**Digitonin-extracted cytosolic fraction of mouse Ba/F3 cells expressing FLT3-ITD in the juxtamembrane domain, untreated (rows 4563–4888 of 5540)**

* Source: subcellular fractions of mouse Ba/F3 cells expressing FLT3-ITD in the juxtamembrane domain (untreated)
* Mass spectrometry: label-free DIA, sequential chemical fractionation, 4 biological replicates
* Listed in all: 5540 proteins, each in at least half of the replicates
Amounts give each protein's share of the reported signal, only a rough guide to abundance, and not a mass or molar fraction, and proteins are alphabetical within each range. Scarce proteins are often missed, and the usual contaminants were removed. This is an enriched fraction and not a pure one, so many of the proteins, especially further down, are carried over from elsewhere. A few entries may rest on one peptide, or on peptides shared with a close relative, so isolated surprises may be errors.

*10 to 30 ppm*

| symbol | protein name | usual location |
| --- | --- | --- |
| Abcb11 | Bile salt export pump | apical cell membrane and recycling endosome membrane |
| Abi2 | Abl interactor 2 | cell projection and lamellipodium |
| Abtb1 | Ankyrin repeat and BTB/POZ domain-containing protein 1 | cytoplasm |
| Acot9 | Acyl-coenzyme A thioesterase 9, mitochondrial | mitochondrion |
| Adat3 | Probable inactive tRNA-specific adenosine deaminase-like protein 3 |  |
| Ahnak |  |  |
| Alkbh1 | Nucleic acid dioxygenase ALKBH1 | nucleus |
| Ankrd27 | Ankyrin repeat domain-containing protein 27 | early endosome and late endosome |
| Appbp2 | Amyloid protein-binding protein 2 | nucleus and cytoplasm |
| Arhgef11 |  |  |
| Atl2 | Atlastin-2 | endoplasmic reticulum |
| BC100530 |  |  |
| Bcap29 | B-cell receptor-associated protein 29 | endoplasmic reticulum |
| Bcas3 | BCAS3 microtubule associated cell migration factor | nucleus and cytoplasm |
| Blm | RecQ-like DNA helicase BLM | nucleus |
| Bmt2 |  |  |
| Btbd9 | BTB/POZ domain-containing protein 9 |  |
| Capn15 | Calpain-15 |  |
| Cask | Peripheral plasma membrane protein CASK | nucleus and cytoplasm |
| Ccdc43 | Coiled-coil domain-containing protein 43 |  |
| Cenpk | Centromere protein K | nucleus and chromosome |
| Cep250 | Centrosome-associated protein CEP250 | cytoplasm and perinuclear region |
| Cep97 | Centrosomal protein of 97 kDa | cytoplasm and cytoskeleton |
| Chd3 |  |  |
| Cited2 | Cbp/p300-interacting transactivator 2 | nucleus |
| Coq9 | Ubiquinone biosynthesis protein COQ9, mitochondrial | mitochondrion |
| D3Ertd751e | UPF0462 protein C4orf33 homolog |  |
| Dcaf4 |  |  |
| Ddx51 | ATP-dependent RNA helicase DDX51 | nucleus and nucleolus |
| Ddx59 | Probable ATP-dependent RNA helicase DDX59 | cytoplasm and nucleus |
| Decr1 | 2,4-dienoyl-CoA reductase [(3E)-enoyl-CoA-producing], mitochondrial | mitochondrion |
| Depdc5 | GATOR1 complex protein DEPDC5 | lysosome and cytoplasm |
| Dip2a | Disco-interacting protein 2 homolog A | cell membrane and mitochondrion |
| Dop1a | Protein DOP1A | Golgi |
| Dtnbp1 | Dysbindin | cytoplasm and cytoplasmic vesicle membrane |
| E2f4 | Transcription factor E2F4 | nucleus |
| Edrf1 | Erythroid differentiation-related factor 1 | nucleus |
| Eef1a2 | Elongation factor 1-alpha 2 | endoplasmic reticulum |
| Ep300 | Histone acetyltransferase p300 | cytoplasm and nucleus |
| Epb41l5 | Band 4.1-like protein 5 | cytoplasm and cell junction |
| Ergic1 | Endoplasmic reticulum-Golgi intermediate compartment protein 1 | endoplasmic reticulum and Golgi |
| Espn | Espin | cytoplasm and cytoskeleton |
| Eurl | Protein EURL homolog |  |
| Fbxl6 | F-box/LRR-repeat protein 6 |  |
| Gdap2 | Ganglioside-induced differentiation-associated protein 2 |  |
| Gna15 | Guanine nucleotide-binding protein subunit alpha-15 |  |
| Gtf2h1 | General transcription factor IIH subunit 1 | nucleus |
| Hddc3 | Guanosine-3',5'-bis(diphosphate) 3'-pyrophosphohydrolase MESH1 |  |
| Hspb11 |  |  |
| Irf5 | Interferon regulatory factor 5 | cytoplasm and nucleus |
| Itga6 | Integrin alpha-6 | cell membrane |
| Itgb1bp1 | Integrin beta-1-binding protein 1 | nucleus and cytoplasm |
| Kat2a | Histone acetyltransferase KAT2A | nucleus and chromosome |
| Kifc3 | Kinesin-like protein KIFC3 | cytoplasm and cytoskeleton |
| Klf13 | Krueppel-like factor 13 | nucleus |
| Knl1 | Outer kinetochore KNL1 complex subunit KNL1 | nucleus and chromosome |
| Krr1 | KRR1 small subunit processome component homolog | nucleus and nucleolus |
| Lcmt2 | tRNA wybutosine-synthesizing protein 4 |  |
| Lin7c | Protein lin-7 homolog C | cell membrane and basolateral cell membrane |
| Madd | MAP kinase-activating death domain protein | cell membrane and cytoplasm |
| Map7d1 | MAP7 domain-containing protein 1 | cytoplasm and cytoskeleton |
| Mapk7 | Mitogen-activated protein kinase 7 | cytoplasm and nucleus |
| Mcm10 | Protein MCM10 homolog | nucleus |
| Mgat1 | Alpha-1,3-mannosyl-glycoprotein 2-beta-N-acetylglucosaminyltransferase | Golgi and cytoplasm |
| Mier1 | Mesoderm induction early response protein 1 | nucleus |
| Mis18a | Protein Mis18-alpha | nucleus and chromosome |
| Mtmr14 | Phosphatidylinositol-3,5-bisphosphate 3-phosphatase MTMR14 | cytoplasm |
| Ncaph2 | Condensin-2 complex subunit H2 | nucleus |
| Ncoa7 | Nuclear receptor coactivator 7 | nucleus |
| Nepro | Nucleolus and neural progenitor protein | nucleus and nucleolus |
| Neurl4 | Neuralized-like protein 4 | cytoplasm and cytoskeleton |
| Nf2 | Merlin | cell membrane and cell projection |
| Nhsl2 | NHS-like protein 2 |  |
| Npc1 | NPC intracellular cholesterol transporter 1 | late endosome membrane and lysosome |
| Odf2l | Protein BCAP | cytoplasm and cytoskeleton |
| Ogfod2 | 2-oxoglutarate and iron-dependent oxygenase domain-containing protein 2 |  |
| Oxr1 | Oxidation resistance protein 1 | mitochondrion and nucleus |
| Pabpc6 |  |  |
| Polr3c | DNA-directed RNA polymerase III subunit RPC3 | nucleus |
| Ppig | Peptidyl-prolyl cis-trans isomerase G | nucleus |
| Pros1 | Vitamin K-dependent protein S | secreted |
| Psrc1 | Proline/serine-rich coiled-coil protein 1 | cytoplasm and cytoskeleton |
| Rilpl2 | RILP-like protein 2 | cytoplasm and cytosol |
| Rnf135 | E3 ubiquitin-protein ligase RNF135 | cytoplasm and stress granule |
| Rnf168 | E3 ubiquitin-protein ligase RNF168 | nucleus |
| Rnf2 | E3 ubiquitin-protein ligase RING2 | nucleus and cytoplasm |
| Rpp14 | Ribonuclease P protein subunit p14 | nucleus and nucleolus |
| Sacs | Sacsin | cytoplasm |
| Samd1 | Sterile alpha motif domain-containing protein 1 | nucleus and chromosome |
| Samd4b | Protein Smaug homolog 2 | cytoplasm and nucleus |
| Sap130 | Histone deacetylase complex subunit SAP130 | nucleus |
| Sapcd2 | Suppressor APC domain-containing protein 2 | cytoplasm and nucleus |
| Sh3bp5l | SH3 domain-binding protein 5-like |  |
| Sik2 | Serine/threonine-protein kinase SIK2 | cytoplasm |
| Sirt6 | NAD-dependent protein deacylase sirtuin-6 | nucleus and chromosome |
| Slc4a7 | Sodium bicarbonate cotransporter 3 | basolateral cell membrane and apical cell membrane |
| Slfn5 | Schlafen family member 5 |  |
| Smc6 | Structural maintenance of chromosomes protein 6 | nucleus and chromosome |
| Smg7 | Nonsense-mediated mRNA decay factor SMG7 | cytoplasm and nucleus |
| Speg | Striated muscle-specific serine/threonine-protein kinase | nucleus |
| Srf | Serum response factor | nucleus |
| Stk11ip | Serine/threonine-protein kinase 11-interacting protein | cytoplasm |
| Stn1 | CST complex subunit STN1 | nucleus and chromosome |
| Stx7 | Syntaxin-7 | early endosome membrane |
| Swsap1 | ATPase SWSAP1 | nucleus |
| Tatdn3 | Putative deoxyribonuclease TATDN3 | nucleus |
| Tbc1d10c | Carabin |  |
| Tbl2 | Transducin beta-like protein 2 |  |
| Tcn2 | Transcobalamin-2 | secreted |
| Tecpr1 | Tectonin beta-propeller repeat-containing protein 1 | cytoplasmic vesicle and autophagosome membrane |
| Tecr | Very-long-chain enoyl-CoA reductase | endoplasmic reticulum |
| Terf2ip | Telomeric repeat-binding factor 2-interacting protein 1 | nucleus and cytoplasm |
| Thoc7 | THO complex subunit 7 homolog | cytoplasm and nucleus |
| Ticam1 | TIR domain-containing adapter molecule 1 | cytoplasm and cytosol |
| Tnrc6a | Trinucleotide repeat-containing gene 6A protein | cytoplasm and p-body |
| Tonsl | Tonsoku-like protein | nucleus and chromosome |
| Trim14 | Tripartite motif-containing protein 14 | mitochondrion and cytoplasmic vesicle |
| Tsc22d1 | TSC22 domain family protein 1 | cytoplasm and nucleus |
| Tubgcp5 | Gamma-tubulin complex component 5 | cytoplasm and cytoskeleton |
| Tubgcp6 | Gamma-tubulin complex component 6 | cytoplasm and cytoskeleton |
| Txlna | Alpha-taxilin |  |
| Uhrf1bp1 |  |  |
| Wdcp | WD repeat and coiled-coil-containing protein |  |
| Wdfy3 | WD repeat and FYVE domain-containing protein 3 | nucleus and cytoplasm |
| Yrdc | Threonylcarbamoyl-AMP synthase | cytoplasm and mitochondrion |
| Zfp654 |  |  |
| Zfp930 |  |  |

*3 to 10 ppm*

| symbol | name | usual location |
| --- | --- | --- |
| 1810022K09Rik |  |  |
| 2410002F23Rik |  |  |
| Aaas | Aladin | nucleus and nuclear pore complex |
| Acp2 | Lysosomal acid phosphatase | lysosome |
| Agap3 | Arf-GAP with GTPase, ANK repeat and PH domain-containing protein 3 | cytoplasm |
| Ap4b1 | AP-4 complex subunit beta-1 | Golgi |
| Apex2 | DNA-(apurinic or apyrimidinic site) endonuclease 2 | nucleus and cytoplasm |
| Aptx | Aprataxin | nucleus and nucleoplasm |
| Arhgap27 | Rho GTPase-activating protein 27 | cytoplasm and membrane |
| Arhgef39 | Rho guanine nucleotide exchange factor 39 | cell membrane |
| Armc5 | Armadillo repeat-containing protein 5 | nucleus and chromosome |
| Atp11c | Phospholipid-transporting ATPase 11C | cell membrane and endoplasmic reticulum |
| Atp6v0c | V-type proton ATPase 16 kDa proteolipid subunit c | cytoplasmic vesicle and clathrin-coated vesicle membrane |
| Atp8a1 | Phospholipid-transporting ATPase IA | cytoplasmic vesicle and secretory vesicle |
| BC052040 |  |  |
| Birc5 | Baculoviral IAP repeat-containing protein 5 | cytoplasm and nucleus |
| Cbfa2t2 | Protein CBFA2T2 | nucleus |
| Ccdc102a | Coiled-coil domain-containing protein 102A |  |
| Ccdc28a |  |  |
| Ccne1 | G1/S-specific cyclin-E1 | nucleus |
| Cd84 | SLAM family member 5 | cell membrane |
| Cdca2 | Cell division cycle-associated protein 2 | nucleus |
| Cdca7 | Cell division cycle-associated protein 7 | nucleus and cytoplasm |
| Cdt1 | DNA replication factor Cdt1 | nucleus and chromosome |
| Cep170b | Centrosomal protein of 170 kDa protein B | cytoplasm and cytoskeleton |
| Cep192 |  |  |
| Cep41 | Centrosomal protein of 41 kDa | cytoplasm and cytoskeleton |
| Cep76 | Centrosomal protein of 76 kDa | cytoplasm and cytoskeleton |
| Chd6 | Chromodomain-helicase-DNA-binding protein 6 | nucleus and nucleoplasm |
| Chek2 | Serine/threonine-protein kinase Chk2 | nucleus and pml body |
| Chmp2b | Charged multivesicular body protein 2b | cytoplasm and cytosol |
| Chst12 | Carbohydrate sulfotransferase 12 | Golgi |
| Clec16a | Protein CLEC16A | endosome membrane and lysosome |
| Cntln | Centlein | cytoplasm and cytoskeleton |
| Csnk1g1 | Casein kinase I isoform gamma-1 | cytoplasm |
| Csnk1g3 | Casein kinase I isoform gamma-3 | cytoplasm |
| Ctnna2 | Catenin alpha-2 | cell membrane and cytoplasm |
| Cyhr1 |  |  |
| Dcaf12 | DDB1- and CUL4-associated factor 12 | cytoplasm and cytoskeleton |
| Dcaf15 | DDB1- and CUL4-associated factor 15 |  |
| Dgcr6 | Protein DGCR6 |  |
| Dhdds | Dehydrodolichyl diphosphate synthase complex subunit Dhdds | endoplasmic reticulum |
| Dhx57 | Putative ATP-dependent RNA helicase DHX57 |  |
| Dlst | Dihydrolipoyllysine-residue succinyltransferase component of 2-oxoglutarate dehydrogenase complex, mitochondrial | mitochondrion and nucleus |
| Dnajb6 | DnaJ homolog subfamily B member 6 | cytoplasm and perinuclear region |
| Dpp7 | Dipeptidyl peptidase 2 | lysosome and cytoplasmic vesicle |
| Dus4l | tRNA-dihydrouridine(20a/20b) synthase [NAD(P)+]-like |  |
| Ehbp1 | EH domain-binding protein 1 | cytoplasm and membrane |
| Emc1 | ER membrane protein complex subunit 1 | endoplasmic reticulum |
| Entpd5 | Ectonucleoside triphosphate diphosphohydrolase 5 | endoplasmic reticulum and secreted |
| Ep400 | E1A-binding protein p400 | nucleus |
| Eps8l2 | Epidermal growth factor receptor kinase substrate 8-like protein 2 | cytoplasm and cell projection |
| Espnl | Espin-like protein | cell projection and stereocilium |
| Fam193a | Protein FAM193A |  |
| Fancf | Fanconi anemia group F protein | nucleus |
| Far1 | Fatty acyl-CoA reductase 1 | peroxisome |
| Fbxo42 | F-box only protein 42 |  |
| Fbxw8 | F-box/WD repeat-containing protein 8 | cytoplasm and perinuclear region |
| Flt3 | Receptor-type tyrosine-protein kinase FLT3 | membrane and endoplasmic reticulum |
| Foxk2 | Forkhead box protein K2 | nucleus and cytoplasm |
| Foxm1 | Forkhead box protein M1 | nucleus |
| Frmd4a | FERM domain-containing protein 4A | cytoplasm and cytoskeleton |
| Fxyd5 | FXYD domain-containing ion transport regulator 5 | cell membrane and basolateral cell membrane |
| Galnt1 | Polypeptide N-acetylgalactosaminyltransferase 1 | Golgi and secreted |
| Galnt7 | N-acetylgalactosaminyltransferase 7 | Golgi |
| Gcnt1 | Beta-1,3-galactosyl-O-glycosyl-glycoprotein beta-1,6-N-acetylglucosaminyltransferase | Golgi |
| Ggt1 | Glutathione hydrolase 1 proenzyme | cell membrane |
| Gm340 |  |  |
| Gpcpd1 | Glycerophosphocholine phosphodiesterase GPCPD1 | cytoplasm and cytosol |
| Gpsm2 | G-protein-signaling modulator 2 | cytoplasm and cell cortex |
| Gpt | Alanine aminotransferase 1 | cytoplasm |
| Gstcd | Glutathione S-transferase C-terminal domain-containing protein | cytoplasm |
| Gtf2h3 | General transcription factor IIH subunit 3 | nucleus |
| Ift20 | Intraflagellar transport protein 20 homolog | Golgi and cytoplasm |
| Impact | Protein IMPACT | cytoplasm |
| Inip | SOSS complex subunit C | nucleus |
| Ino80c | INO80 complex subunit C | nucleus |
| Inpp5j | Phosphatidylinositol 4,5-bisphosphate 5-phosphatase A | cytoplasm |
| Ints6 | Integrator complex subunit 6 | nucleus and chromosome |
| Ipmk | Inositol polyphosphate multikinase | nucleus |
| Iqcb1 | IQ calmodulin-binding motif-containing protein 1 | cytoplasm and cytoskeleton |
| Irak1 | Interleukin-1 receptor-associated kinase 1 | cytoplasm and nucleus |
| Ireb2 | Iron-responsive element-binding protein 2 | cytoplasm |
| Kctd5 | BTB/POZ domain-containing protein KCTD5 | cytoplasm and cytosol |
| Kdm1b | Lysine-specific histone demethylase 1B | nucleus and chromosome |
| Kdm5b | Lysine-specific demethylase 5B | nucleus |
| Kif20b | Kinesin-like protein KIF20B | nucleus and cytoplasm |
| Kif3a | Kinesin-like protein KIF3A | cytoplasm and cytoskeleton |
| Kif3b | Kinesin-like protein KIF3B | cytoplasm and cytoskeleton |
| Klhl5 |  |  |
| Lig3 | DNA ligase 3 | nucleus |
| Litaf | Lipopolysaccharide-induced tumor necrosis factor-alpha factor homolog | cytoplasm and nucleus |
| Lmtk2 | Serine/threonine-protein kinase LMTK2 | membrane |
| Lnx2 | Ligand of Numb protein X 2 |  |
| Lrp6 | Low-density lipoprotein receptor-related protein 6 | cell membrane and endoplasmic reticulum |
| Lrrc14 | Leucine-rich repeat-containing protein 14 | cytoplasm |
| Lsm11 | U7 snRNA-associated Sm-like protein LSm11 | nucleus |
| Maco1 | Macoilin | rough endoplasmic reticulum membrane and nucleus |
| Magi3 | Membrane-associated guanylate kinase, WW and PDZ domain-containing protein 3 | cell membrane and cell junction |
| Mef2d | Myocyte-specific enhancer factor 2D | nucleus |
| Mex3d | RNA-binding protein MEX3D | cytoplasm and nucleus |
| Mga | MAX gene-associated protein | nucleus |
| Mios | GATOR2 complex protein MIOS | lysosome |
| Mkrn1 | E3 ubiquitin-protein ligase makorin-1 |  |
| Mms22l | Protein MMS22-like | nucleus and chromosome |
| MNCb-2990 | Uncharacterized protein C14orf119 homolog | mitochondrion |
| Mpzl1 | Myelin protein zero-like protein 1 | membrane |
| Mrpl58 | Large ribosomal subunit protein mL62 | mitochondrion |
| Mt2 | Metallothionein-2 |  |
| Mtx1 | Metaxin-1 | mitochondrion |
| Nedd9 | Enhancer of filamentation 1 | cytoplasm and cell cortex |
| Neil1 | Endonuclease 8-like 1 | cytoplasm and cytoskeleton |
| Nfat5 | Nuclear factor of activated T-cells 5 | nucleus and cytoplasm |
| Nfkbie | NF-kappa-B inhibitor epsilon | cytoplasm |
| Nfu1 | NFU1 iron-sulfur cluster scaffold homolog, mitochondrial | mitochondrion and cytoplasm |
| Ngp | Neutrophilic granule protein | secreted and cytoplasmic granule |
| Nlrp5 | NACHT, LRR and PYD domains-containing protein 5 | cytoplasm and cytoplasmic vesicle |
| Noc3l | Nucleolar complex protein 3 homolog | nucleus and nucleolus |
| Nol10 | Nucleolar protein 10 | nucleus and nucleolus |
| Nsl1 | Kinetochore-associated protein NSL1 homolog | nucleus and chromosome |
| Nsmce4a |  |  |
| Papolg | Poly(A) polymerase gamma | nucleus |
| Parp10 | Protein mono-ADP-ribosyltransferase PARP10 | cytoplasm and nucleus |
| Pdcd2l | Programmed cell death protein 2-like |  |
| Pde4a | 3',5'-cyclic-AMP phosphodiesterase 4A | cytoplasm and cytosol |
| Pde4dip | Myomegalin | cytoplasm and cytoskeleton |
| Peg12 |  |  |
| Pip5k1b | Phosphatidylinositol 4-phosphate 5-kinase type-1 beta | cytoplasm and cytosol |
| Pja1 | E3 ubiquitin-protein ligase Praja-1 |  |
| Pmm1 | Phosphomannomutase 1 | cytoplasm |
| Pole4 | DNA polymerase epsilon subunit 4 | nucleus |
| Polr3e | DNA-directed RNA polymerase III subunit RPC5 | nucleus |
| Pop5 | Ribonuclease P/MRP protein subunit POP5 | nucleus and nucleolus |
| Ppfia3 | Liprin-alpha-3 | cytoplasm and cytoplasmic vesicle |
| Pphln1 | Periphilin-1 | nucleus and cytoplasm |
| Ppp1r37 | Protein phosphatase 1 regulatory subunit 37 |  |
| Ppp2cb | Serine/threonine-protein phosphatase 2A catalytic subunit beta isoform | cytoplasm and nucleus |
| Prkag1 | 5'-AMP-activated protein kinase subunit gamma-1 |  |
| Psph | Phosphoserine phosphatase | cytoplasm and cytosol |
| Pstk | L-seryl-tRNA(Sec) kinase |  |
| Pycr2 | Pyrroline-5-carboxylate reductase 2 | cytoplasm and mitochondrion |
| Rad54b | DNA repair and recombination protein RAD54B | nucleus |
| Rcl1 | RNA 3'-terminal phosphate cyclase-like protein | nucleus and nucleolus |
| Rfwd3 | E3 ubiquitin-protein ligase RFWD3 | nucleus and pml body |
| Rhag | Ammonium transporter Rh type A | membrane |
| Ripk2 | Receptor-interacting serine/threonine-protein kinase 2 | cytoplasm and cell membrane |
| Ripor2 | Rho family-interacting cell polarization regulator 2 | cytoplasm and cytoskeleton |
| Rmnd5b | E3 ubiquitin-protein transferase RMND5B | cytoplasm and cytosol |
| Rnls | Renalase | secreted |
| Rpusd1 | RNA pseudouridylate synthase domain-containing protein 1 |  |
| Rrad | GTP-binding protein RAD | cell membrane |
| Sac3d1 | SAC3 domain-containing protein 1 | cytoplasm and cytoskeleton |
| Scamp2 | Secretory carrier-associated membrane protein 2 | Golgi and recycling endosome membrane |
| Scamp4 | Secretory carrier-associated membrane protein 4 | membrane |
| Scarb1 | Scavenger receptor class B member 1 | cell membrane and membrane |
| Sccpdh | Saccharopine dehydrogenase-like oxidoreductase |  |
| Scd2 | Stearoyl-CoA desaturase 2 | endoplasmic reticulum and microsome membrane |
| Sdf4 | 45 kDa calcium-binding protein | Golgi |
| Serinc3 | Serine incorporator 3 | cell membrane and Golgi |
| Siae | Sialate O-acetylesterase | lysosome and cytoplasm |
| Slc12a9 | Solute carrier family 12 member 9 | cell membrane and lysosome |
| Slc39a10 | Zinc transporter ZIP10 | cell membrane and apical cell membrane |
| Sntb2 | Beta-2-syntrophin | membrane and cytoplasmic vesicle |
| Snx25 | Sorting nexin-25 | endosome membrane |
| Snx33 | Sorting nexin-33 | cytoplasm and cytosol |
| Spidr | DNA repair-scaffolding protein | nucleus |
| Srek1ip1 | Protein SREK1IP1 |  |
| Srr | Serine racemase |  |
| Srrd | SRR1-like protein | cytoplasm |
| St3gal2 | CMP-N-acetylneuraminate-beta-galactosamide-alpha-2,3-sialyltransferase 2 | Golgi and secreted |
| Stxbp4 | Syntaxin-binding protein 4 | cytoplasm |
| Taf4 |  |  |
| Taf5 | Transcription initiation factor TFIID subunit 5 | nucleus |
| Tceanc2 | Transcription elongation factor A N-terminal and central domain-containing protein 2 | nucleus |
| Tmem106b | Transmembrane protein 106B | late endosome membrane and lysosome |
| Tnrc6b | Trinucleotide repeat-containing gene 6B protein | cytoplasm and p-body |
| Tnrc6c | Trinucleotide repeat-containing gene 6C protein |  |
| Trim21 | E3 ubiquitin-protein ligase TRIM21 | cytoplasm and cytoplasmic vesicle |
| Trim35 | E3 ubiquitin-protein ligase TRIM35 | cytoplasm and nucleus |
| Tsen15 | tRNA-splicing endonuclease subunit Sen15 | nucleus and nucleolus |
| Tyw1 | S-adenosyl-L-methionine-dependent tRNA 4-demethylwyosine synthase TYW1 |  |
| Ube2d1 | Ubiquitin-conjugating enzyme E2 D1 | cytoplasm |
| Ube3d | E3 ubiquitin-protein ligase E3D | cytoplasm |
| Ubxn2a | UBX domain-containing protein 2A | Golgi and endoplasmic reticulum |
| Usp40 | Ubiquitin carboxyl-terminal hydrolase 40 |  |
| Usp48 | Ubiquitin carboxyl-terminal hydrolase 48 | cytoplasm and nucleus |
| Utp20 | Small subunit processome component 20 homolog | nucleus and nucleolus |
| Wdr74 | WD repeat-containing protein 74 | nucleus and nucleolus |
| Wdr75 | WD repeat-containing protein 75 | nucleus and nucleolus |
| Wfs1 | Wolframin | endoplasmic reticulum and cytoplasmic vesicle |
| Zbtb12 |  |  |
| Zc3h8 | Zinc finger CCCH domain-containing protein 8 | nucleus |
| Zfp407 |  |  |
| Zfp444 |  |  |
| Zfp971 |  |  |
| Zfpl1 | Zinc finger protein-like 1 | Golgi |
| Zgrf1 | 5'-3' DNA helicase ZGRF1 | nucleus |
| Znf451 | E3 SUMO-protein ligase ZNF451 | nucleus and pml body |
| Znf574 | Zinc finger protein 574 | nucleus |